Felis catus PSMA7 – Proteasome subunit alpha type [A0ABI7WH12]

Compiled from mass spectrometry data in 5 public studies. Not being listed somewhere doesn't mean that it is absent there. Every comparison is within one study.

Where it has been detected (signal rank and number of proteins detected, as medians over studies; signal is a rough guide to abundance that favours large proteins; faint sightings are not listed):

oocytes; rank 610 of 3200 (1 study)
brain; rank 410 of 1300 (1 study)
skeletal muscle; rank 530 of 2100 (1 study)
renal cortex; rank 810 of 2600 (1 study)
connective tissue; rank 740 of 1800 (1 study)
blood serum; rank 820 of 1600 (1 study)
renal medulla; rank 1100 of 2400 (1 study)